**SPR, Sepiapterin reductase in Felis catus**

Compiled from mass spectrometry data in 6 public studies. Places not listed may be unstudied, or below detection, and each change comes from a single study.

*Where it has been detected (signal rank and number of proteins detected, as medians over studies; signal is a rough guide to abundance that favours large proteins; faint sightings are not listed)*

• skeletal muscle  #220 of 2100 (1 study)
• renal medulla  #290 of 2400 (1 study)
• oocytes  #410 of 3200 (1 study)
• renal cortex  #410 of 2600 (1 study)
• brain  #370 of 1300 (1 study)
• heart  #280 of 530 (1 study)
• blood serum  #510 of 1600 (1 study)
• connective tissue  #920 of 1800 (1 study)